CHLRE_10g439850v5 (Transmembrane 9 superfamily member) in Chlamydomonas reinhardtii

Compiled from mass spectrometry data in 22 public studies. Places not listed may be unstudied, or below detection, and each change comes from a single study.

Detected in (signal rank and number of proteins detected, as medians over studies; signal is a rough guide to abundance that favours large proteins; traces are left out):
* cultured cells  rank 570 of 2600 (18 studies, middle half 500 to 650)

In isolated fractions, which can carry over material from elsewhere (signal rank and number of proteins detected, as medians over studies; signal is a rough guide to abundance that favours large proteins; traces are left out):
* cultured cells, extracellular vesicles  rank 60 of 1400 (1 study)
* cultured cells, thylakoids  rank 310 of 2200 (1 study)
* cultured cells, thylakoid membranes  rank 260 of 1300 (1 study)
* cultured cells, membranes  rank 470 of 1800 (1 study)

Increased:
* Chlamydomonas reinhardtii cells grown photoautotrophically in TP medium (strains CC-124, CC-125 and CC-4375 IFT46::YFP) | high light for 24 h vs normal light | 2.1x (n=12)